## Equus caballus SRM, Spermidine synthase

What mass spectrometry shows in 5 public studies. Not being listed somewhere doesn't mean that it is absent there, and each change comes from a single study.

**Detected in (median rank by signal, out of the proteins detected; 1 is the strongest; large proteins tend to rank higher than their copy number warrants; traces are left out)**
articular cartilage  #480 of 3000 (1 study)
myofibroblasts  #1000 of 3200 (1 study)
endometrium  #920 of 2000 (1 study)
superficial digital flexor tendon  #1500 of 4600 (1 study)
common digital extensor tendon  #1600 of 3800 (1 study)
deep digital flexor tendon  #1600 of 3900 (1 study)
right atrium  #3200 of 4800 (1 study)